Gossypium hirsutum LOC107916754 (Glycine-rich protein 2) [A0A1U8KGL6]

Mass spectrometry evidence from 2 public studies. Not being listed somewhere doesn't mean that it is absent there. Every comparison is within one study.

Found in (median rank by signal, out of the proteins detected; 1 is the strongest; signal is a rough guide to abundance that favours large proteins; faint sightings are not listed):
pollen, tetrad stage	rank 160 of 4400 (1 study)
pollen, uninucleate microspore stage	rank 340 of 4400 (1 study)
pollen, binucleate microspore stage	rank 450 of 4500 (1 study)
mature pollen	rank 720 of 4400 (1 study)
pollen	rank 390 of 810 (1 study)
anther	rank 1400 of 3100 (1 study)
leaf	rank 2100 of 3000 (1 study)